HDAC4 – Histone deacetylase, Drosophila melanogaster

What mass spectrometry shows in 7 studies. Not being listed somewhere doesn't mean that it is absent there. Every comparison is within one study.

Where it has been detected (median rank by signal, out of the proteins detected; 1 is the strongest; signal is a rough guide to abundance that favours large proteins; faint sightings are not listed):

• head	no. 3400 of 5500 (2 studies, 2400 to 4400)
• prepupa	no. 4400 of 6900 (1 study)

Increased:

• dissected guts of adult male Drosophila melanogaster | P. entomophila infection (16 h) vs uninfected | quantified only in male 16 h infected (n=5)
• indirect flight muscles of adult Drosophila melanogaster | salm knockdown vs wild type | 1.9x (n=2)

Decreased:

• Drosophila S2R+ cells | Fl(2)d knockdown vs lacZ control knockdown | quantified only in lacZ control (n=4)

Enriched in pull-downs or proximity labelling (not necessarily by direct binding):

• oligo-dT polyA+ RNA pull-downs from Drosophila S2 cells | UV crosslinked vs non-crosslinked | 11x (n=3)